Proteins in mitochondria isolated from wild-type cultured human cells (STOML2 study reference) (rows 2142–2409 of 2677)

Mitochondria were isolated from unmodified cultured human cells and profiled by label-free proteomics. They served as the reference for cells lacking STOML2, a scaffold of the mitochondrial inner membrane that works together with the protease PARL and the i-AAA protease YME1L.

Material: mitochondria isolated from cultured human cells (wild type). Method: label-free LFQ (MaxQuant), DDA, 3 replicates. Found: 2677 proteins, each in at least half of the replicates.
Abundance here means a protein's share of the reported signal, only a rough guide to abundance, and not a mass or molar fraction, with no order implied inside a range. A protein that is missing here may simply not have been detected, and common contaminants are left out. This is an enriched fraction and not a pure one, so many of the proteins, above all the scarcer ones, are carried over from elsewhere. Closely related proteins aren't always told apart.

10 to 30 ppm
- AASDHPPT [Q9NRN7]; annotated in: cytoplasm and cytosol
- ABCA3 [Q99758]; annotated in: endosome and multivesicular body membrane
- ABCB1/ABCB4 [P08183]; annotated in: cell membrane and apical cell membrane
- ABLIM1 [O14639]; annotated in: cytoplasm and cytoskeleton
- ACBD3 [Q9H3P7]; annotated in: Golgi and mitochondrion
- ACP6 [Q9NPH0]; annotated in: mitochondrion
- ACSS3 [Q9H6R3]; annotated in: mitochondrion
- ACYP1 [P07311]
- ADAM15 [Q13444]; annotated in: endomembrane system and cell junction
- ADGRE5 [P48960]; annotated in: cell membrane and secreted
- ADNP [Q9H2P0]; annotated in: nucleus and chromosome
- AGPAT2 [O15120]; annotated in: endoplasmic reticulum
- AKR1B1 [P15121]; annotated in: cytoplasm
- AMOT [Q4VCS5]; annotated in: cell junction and tight junction
- AP3S1 [Q92572]; annotated in: Golgi and cytoplasmic vesicle membrane
- APLP2 [Q06481]; annotated in: cell membrane and nucleus
- ARL2 [P36404]; annotated in: mitochondrion and cytoplasm
- ARPC5L [Q9BPX5]; annotated in: cytoplasm and cytoskeleton
- ATP1A3 [P13637]; annotated in: cell membrane
- ATP6V0A2 [Q9Y487]; annotated in: cell membrane and endosome membrane
- ATP6V1C1 [P21283]; annotated in: cytoplasmic vesicle and secretory vesicle
- BAG6 [P46379]; annotated in: cytoplasm and cytosol
- BAZ1A [Q9NRL2]; annotated in: nucleus
- BLMH [Q13867]; annotated in: cytoplasm and cytoplasmic granule
- BLVRB [P30043]; annotated in: cytoplasm
- BORCS6 [Q96GS4]; annotated in: lysosome
- BPNT1 [O95861]
- CA2 [P00918]; annotated in: cytoplasm and cell membrane
- CC2D1A [Q6P1N0]; annotated in: cytoplasm and nucleus
- CCNB1 [P14635]; annotated in: cytoplasm and nucleus
- CD44 [P16070]; annotated in: cell membrane and cell projection
- CDC5L [Q99459]; annotated in: nucleus and cytoplasm
- CDCA3 [Q99618]; annotated in: cytoplasm and cytosol
- CDV3 [Q9UKY7]; annotated in: cytoplasm
- CENPF [P49454]; annotated in: cytoplasm and perinuclear region
- CEP55 [Q53EZ4]; annotated in: cytoplasm and cytoskeleton
- CHAF1B [Q13112]; annotated in: nucleus and cytoplasm
- CHAMP1 [Q96JM3]; annotated in: nucleus and chromosome
- CIAPIN1 [Q6FI81]; annotated in: cytoplasm and nucleus
- CIT [O14578]; annotated in: cytoplasm
- CKS1B [P61024]
- CKS2 [P33552]
- CLASP2 [O75122]; annotated in: cytoplasm and cytoskeleton
- CLN5 [O75503]; annotated in: lysosome and membrane
- CLYBL [Q8N0X4]; annotated in: mitochondrion
- CMC4 [P56277]; annotated in: mitochondrion
- CNOT1 [A5YKK6]; annotated in: cytoplasm and p-body
- COL4A2 [P08572]; annotated in: secreted and extracellular space
- COPS3 [Q9UNS2]; annotated in: cytoplasm and nucleus
- COPS4 [Q9BT78]; annotated in: cytoplasm and nucleus
- CRABP2 [P29373]; annotated in: cytoplasm and endoplasmic reticulum
- CRAT [P43155]; annotated in: endoplasmic reticulum and peroxisome
- CRTAP [O75718]; annotated in: secreted and extracellular space
- CSNK1G3/CSNK1G1/CSNK1G2 [Q9Y6M4]; annotated in: cytoplasm
- CTCF [P49711]; annotated in: nucleus and nucleoplasm
- CTNNAL1 [Q9UBT7]; annotated in: cytoplasm and cytoskeleton
- DCTPP1 [Q9H773]; annotated in: mitochondrion and nucleus
- DGLUCY [Q7Z3D6]; annotated in: mitochondrion
- DMAC2 [Q9NW81]; annotated in: mitochondrion
- DMAC2L [Q99766]; annotated in: mitochondrion
- DNAAF5 [Q86Y56]; annotated in: cytoplasm and dynein axonemal particle
- DRAM2 [Q6UX65]; annotated in: lysosome and photoreceptor inner segment
- DST [Q03001]; annotated in: cytoplasm and cytoskeleton
- DYNLT1 [P63172]; annotated in: Golgi and cytoplasm
- EBNA1BP2 [Q99848]; annotated in: nucleus and nucleolus
- ECPAS [Q5VYK3]; annotated in: endoplasmic reticulum and endosome
- EGFR [P00533]; annotated in: cell membrane and endoplasmic reticulum
- EIF3F [O00303]; annotated in: cytoplasm
- EIF3K [Q9UBQ5]; annotated in: nucleus and cytoplasm
- ENSA [O43768]; annotated in: cytoplasm
- EPHA7/EPHA5 [Q15375]; annotated in: cell membrane
- EPS15 [P42566]; annotated in: cytoplasm and cell membrane
- ERBB2 [P04626]; annotated in: cell membrane and cell projection
- ERG28 [Q9UKR5]; annotated in: endoplasmic reticulum
- ERGIC2 [Q96RQ1]; annotated in: endoplasmic reticulum and Golgi
- ERLEC1 [Q96DZ1]; annotated in: endoplasmic reticulum
- ERO1B [Q86YB8]; annotated in: endoplasmic reticulum
- EXOG [Q9Y2C4]; annotated in: mitochondrion
- FANCI [Q9NVI1]; annotated in: nucleus and cytoplasm
- FMR1 [Q06787]; annotated in: cytoplasm and cytoplasmic ribonucleoprotein granule
- G3BP2 [Q9UN86]; annotated in: cytoplasm and stress granule
- GABARAPL1/GABARAPL2/GABARAP [Q9H0R8]; annotated in: cytoplasmic vesicle and autophagosome
- GDI1 [P31150]; annotated in: cytoplasm and Golgi
- GET1 [O00258]; annotated in: endoplasmic reticulum
- GOLGA7 [Q7Z5G4]; annotated in: Golgi
- GOLT1B [Q9Y3E0]; annotated in: Golgi
- GPD1L [Q8N335]; annotated in: cytoplasm
- GPS1 [Q13098]; annotated in: cytoplasm and nucleus
- GPX8 [Q8TED1]; annotated in: membrane
- GTF3C1 [Q12789]; annotated in: nucleus
- GTPBP4 [Q9BZE4]; annotated in: nucleus and nucleolus
- GTPBP6 [O43824]
- GUSB [P08236]; annotated in: lysosome
- HNRNPH2 [P55795]; annotated in: nucleus and nucleoplasm
- HS2ST1 [Q7LGA3]; annotated in: Golgi
- IGF2BP2 [Q9Y6M1]; annotated in: nucleus and cytoplasm
- IK [Q13123]; annotated in: nucleus and nucleoplasm
- INCENP [Q9NQS7]; annotated in: nucleus and chromosome
- ISCA1 [Q9BUE6]; annotated in: mitochondrion
- ITPR1 [Q14643]; annotated in: endoplasmic reticulum and cytoplasmic vesicle
- JPH1 [Q9HDC5]; annotated in: cell membrane and endoplasmic reticulum
- KIAA0319L [Q8IZA0]; annotated in: cytoplasmic granule membrane and Golgi
- KIAA1191 [Q96A73]; annotated in: cytoplasm
- KIF21A [Q7Z4S6]; annotated in: cytoplasm and cytoskeleton
- LAMTOR2 [Q9Y2Q5]; annotated in: late endosome membrane and lysosome
- LARP4 [Q71RC2]; annotated in: cytoplasm and stress granule
- LEMD3 [Q9Y2U8]; annotated in: nucleus
- LIMS1/LIMS2 [P48059]; annotated in: cell junction and focal adhesion
- LNPEP [Q9UIQ6]; annotated in: cell membrane and secreted
- LPGAT1 [Q92604]; annotated in: endoplasmic reticulum
- LRRC57 [Q8N9N7]; annotated in: membrane
- LRRC8A [Q8IWT6]; annotated in: cell membrane and lysosome
- LUC7L3 [O95232]; annotated in: nucleus
- LYPLAL1 [Q5VWZ2]; annotated in: cytoplasm and cytosol
- LZTS2 [Q9BRK4]; annotated in: cytoplasm and cytoskeleton
- MAD2L1 [Q13257]; annotated in: nucleus and chromosome
- MAN1A1 [P33908]; annotated in: Golgi
- MAP1S [Q66K74]; annotated in: nucleus and cytoplasm
- MAP4K4 [O95819]; annotated in: cytoplasm
- MECP2 [P51608]; annotated in: nucleus
- METAP1 [P53582]; annotated in: cytoplasm
- MLYCD [O95822]; annotated in: cytoplasm and mitochondrion
- MMS19 [Q96T76]; annotated in: nucleus and cytoplasm
- MOXD1 [Q6UVY6]; annotated in: endoplasmic reticulum
- MPC1 [Q9Y5U8]; annotated in: mitochondrion
- MPDZ [O75970]; annotated in: cell membrane and apical cell membrane
- MPI [P34949]; annotated in: cytoplasm
- MRTO4 [Q9UKD2]; annotated in: nucleus and nucleolus
- MTFR1 [Q15390]; annotated in: mitochondrion
- MTFR1L [Q9H019]; annotated in: mitochondrion
- MTNAP1 [Q9BSJ5]; annotated in: mitochondrion
- MTO1 [Q9Y2Z2]; annotated in: mitochondrion
- MTOR [P42345]; annotated in: lysosome and endoplasmic reticulum
- MYG1 [Q9HB07]; annotated in: nucleus and nucleoplasm
- MYO18A [Q92614]; annotated in: Golgi and cytoplasm
- MYO5A/MYO5B [Q9Y4I1]
- NAA20 [P61599]; annotated in: cytoplasm and nucleus
- NAGLU [P54802]; annotated in: lysosome
- NAT10 [Q9H0A0]; annotated in: nucleus and nucleolus
- NAT14 [Q8WUY8]; annotated in: membrane
- NCBP3 [Q53F19]; annotated in: nucleus and cytoplasm
- NCOA5 [Q9HCD5]; annotated in: nucleus
- NECAP2 [Q9NVZ3]; annotated in: cytoplasmic vesicle and clathrin-coated vesicle membrane
- NF2 [P35240]; annotated in: cell projection and filopodium membrane
- NFXL1 [Q6ZNB6]; annotated in: membrane
- NID1 [P14543]; annotated in: secreted and extracellular space
- NIFK [Q9BYG3]; annotated in: nucleus and nucleolus
- NOC2L [Q9Y3T9]; annotated in: nucleus and nucleoplasm
- NOC3L [Q8WTT2]; annotated in: nucleus and nucleolus
- NSFL1C [Q9UNZ2]; annotated in: nucleus and Golgi
- NUP153 [P49790]; annotated in: nucleus and nuclear pore complex
- NUP37 [Q8NFH4]; annotated in: chromosome and centromere
- ORC5 [O43913]; annotated in: nucleus and chromosome
- OSBPL9 [Q96SU4]; annotated in: late endosome membrane and Golgi
- OSGEPL1 [Q9H4B0]; annotated in: mitochondrion
- OTUB1 [Q96FW1]; annotated in: cytoplasm
- PAFAH1B1 [P43034]; annotated in: cytoplasm and cytoskeleton
- PALS1 [Q8N3R9]; annotated in: Golgi and cell membrane
- PARS2 [Q7L3T8]; annotated in: mitochondrion
- PBRM1 [Q86U86]; annotated in: nucleus
- PEX11B [O96011]; annotated in: peroxisome
- PFAS [O15067]; annotated in: cytoplasm
- PFDN6 [O15212]
- PFN2 [P35080]; annotated in: cytoplasm and cytoskeleton
- PI4KA [P42356]; annotated in: cytoplasm and cell membrane
- PIP4P1 [Q86T03]; annotated in: late endosome membrane and lysosome
- PKP4 [Q99569]; annotated in: cell junction and desmosome
- PNPO [Q9NVS9]
- PODXL2 [Q9NZ53]; annotated in: membrane
- POLDIP3 [Q9BY77]; annotated in: nucleus and cytoplasm
- POLR2H [P52434]; annotated in: nucleus and nucleolus
- PPAT [Q06203]
- PPFIA1 [Q13136]; annotated in: cytoplasm and cell cortex
- PRC1 [O43663]; annotated in: nucleus and cytoplasm
- PRKCD [Q05655]; annotated in: cytoplasm and perinuclear region
- PRKRA [O75569]; annotated in: cytoplasm and perinuclear region
- PRPF40A [O75400]; annotated in: nucleus
- PSEN1/PSEN2 [P49768]; annotated in: endoplasmic reticulum and Golgi
- PSMB2 [P49721]; annotated in: cytoplasm and nucleus
- PSMB7 [Q99436]; annotated in: cytoplasm and nucleus
- PSMC3 [P17980]; annotated in: cytoplasm and nucleus
- PSMC5 [P62195]; annotated in: cytoplasm and nucleus
- PSMD10 [O75832]; annotated in: cytoplasm and nucleus
- PSMD12 [O00232]
- PSMD4 [P55036]
- PSMD6 [Q15008]
- PSMF1 [Q92530]; annotated in: cytoplasm and endoplasmic reticulum
- PTMA [P06454]; annotated in: nucleus
- PURA [Q00577]; annotated in: nucleus
- PUSL1 [Q8N0Z8]
- PXMP2 [Q9NR77]; annotated in: peroxisome
- QTRT2 [Q9H974]; annotated in: cytoplasm and mitochondrion
- RALB [P11234]; annotated in: cell membrane and midbody
- RAP2B [P61225]; annotated in: recycling endosome membrane
- RBFA [Q8N0V3]; annotated in: mitochondrion
- RBFOX2/RBFOX1 [O43251]; annotated in: nucleus and cytoplasm
- RFC3 [P40938]; annotated in: nucleus
- RFC5 [P40937]; annotated in: nucleus
- RNPEP [Q9H4A4]; annotated in: secreted
- RRAS2 [P62070]; annotated in: cell membrane and Golgi
- SCML2 [Q9UQR0]; annotated in: nucleus
- SDC1 [P18827]; annotated in: membrane and secreted
- SDC2 [P34741]; annotated in: membrane
- SDF2 [Q99470]; annotated in: secreted
- SDHAF1 [A6NFY7]; annotated in: mitochondrion
- SDHAF4 [Q5VUM1]; annotated in: mitochondrion
- SDK2 [Q58EX2]; annotated in: cell membrane and synapse
- SEC16A [O15027]; annotated in: endoplasmic reticulum and Golgi
- SEC31A [O94979]; annotated in: cytoplasm and cytoplasmic vesicle
- SEH1L [Q96EE3]; annotated in: chromosome and centromere
- SEL1L [Q9UBV2]; annotated in: endoplasmic reticulum
- SELENOF [O60613]; annotated in: endoplasmic reticulum
- SERINC1 [Q9NRX5]; annotated in: endoplasmic reticulum
- SFT2D3 [Q587I9]; annotated in: membrane
- SH3GLB2 [Q9NR46]; annotated in: cytoplasm
- SLC19A1 [P41440]; annotated in: cell membrane and apical cell membrane
- SLC1A4 [P43007]; annotated in: membrane and melanosome
- SLC25A30 [Q5SVS4]; annotated in: mitochondrion
- SLC6A9 [P48067]; annotated in: cell membrane
- SLIT2 [O94813]; annotated in: secreted
- SMAD4 [Q13485]; annotated in: cytoplasm and nucleus
- SMARCE1 [Q969G3]; annotated in: nucleus
- SMIM26 [A0A096LP01]; annotated in: mitochondrion
- SNAP29 [O95721]; annotated in: cytoplasm and Golgi
- SNRPD1 [P62314]; annotated in: cytoplasm and cytosol
- SPNS1 [Q9H2V7]; annotated in: lysosome and mitochondrion
- SPR [P35270]; annotated in: cytoplasm
- SRC [P12931]; annotated in: cell membrane and mitochondrion
- SRP68 [Q9UHB9]; annotated in: cytoplasm and nucleus
- SRSF11 [Q05519]; annotated in: nucleus
- SRSF2/SRSF8 [Q01130]; annotated in: nucleus and nucleoplasm
- STRN [O43815]; annotated in: cytoplasm and membrane
- STX10 [O60499]; annotated in: Golgi
- STX2 [P32856]; annotated in: membrane
- SUGT1 [Q9Y2Z0]; annotated in: cytoplasm and nucleus
- SURF1 [Q15526]; annotated in: mitochondrion
- SYNE2 [Q8WXH0]; annotated in: nucleus and sarcoplasmic reticulum membrane
- TBL3 [Q12788]; annotated in: nucleus and nucleolus
- TCEA2/TCEA1 [Q15560]; annotated in: nucleus
- THOC2 [Q8NI27]; annotated in: nucleus and cytoplasm
- THOC3 [Q96J01]; annotated in: nucleus
- TMEM161A [Q9NX61]; annotated in: membrane
- TMEM209 [Q96SK2]; annotated in: membrane and nucleus
- TMEM41B [Q5BJD5]; annotated in: endoplasmic reticulum and endomembrane system
- TMEM63A [O94886]; annotated in: lysosome and early endosome membrane
- TOP3A [Q13472]; annotated in: mitochondrion
- TRA2A [Q13595]; annotated in: nucleus
- TRMT112 [Q9UI30]; annotated in: nucleus and nucleoplasm
- TSPAN13 [O95857]; annotated in: membrane
- TSPO [P30536]; annotated in: mitochondrion
- TWF1 [Q12792]; annotated in: cytoplasm and cytoskeleton
- U2SURP [O15042]; annotated in: nucleus
- UBAC2 [Q8NBM4]; annotated in: endoplasmic reticulum
- UBE2S [Q16763]
- UBE2V1/UBE2V2 [Q13404]; annotated in: nucleus
- UBQLN2 [Q9UHD9]; annotated in: cytoplasm and nucleus
- UBTD2 [Q8WUN7]; annotated in: cytoplasm
- UBXN4 [Q92575]; annotated in: endoplasmic reticulum and nucleus
- USP7 [Q93009]; annotated in: nucleus and cytoplasm
- VAMP4 [O75379]; annotated in: Golgi
- VPS16 [Q9H269]; annotated in: late endosome membrane and lysosome
- VTI1B [Q9UEU0]; annotated in: early endosome membrane and late endosome membrane
- WARS1 [P23381]; annotated in: cytoplasm
- WDR5 [P61964]; annotated in: nucleus
- WDR82 [Q6UXN9]; annotated in: nucleus and chromosome
- WLS [Q5T9L3]; annotated in: Golgi and cytoplasmic vesicle membrane
- YRDC [Q86U90]; annotated in: cytoplasm and mitochondrion
- ZFPL1 [O95159]; annotated in: Golgi